== PLEOSDRAFT_1049799 (NAD(P)-binding protein) in Pleurotus ostreatus [A0A067N5Q5] ==

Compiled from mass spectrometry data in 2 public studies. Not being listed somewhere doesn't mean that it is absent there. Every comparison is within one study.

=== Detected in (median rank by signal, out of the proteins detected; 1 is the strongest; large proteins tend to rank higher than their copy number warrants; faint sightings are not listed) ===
- cultured cells	rank 1600 of 3500 (2 studies, 1300 to 1900)

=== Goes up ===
- Pleurotus ostreatus mycelium grown in submerged culture; xylose only vs glucose only as carbon source: 2.3-fold (n=2)
- Pleurotus ostreatus mycelium grown in submerged culture; 30% glucose/70% xylose vs glucose only as carbon source: 1.6-fold (n=2)